Title: Chlorocebus sabaeus RPS15 (Ribosomal protein S15)

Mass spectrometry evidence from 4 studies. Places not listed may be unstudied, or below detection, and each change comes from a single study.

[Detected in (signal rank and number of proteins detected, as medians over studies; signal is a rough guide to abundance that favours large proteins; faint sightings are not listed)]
- COS-7 cells  rank 610 of 7900 (1 study)
- Vero E6 cells (Chlorocebus sabaeus with Severe acute respiratory syndrome coronavirus 2)  rank 600 of 4400 (3 studies, 400 to 1500)
- Vero E6 cells  rank 1600 of 6100 (1 study)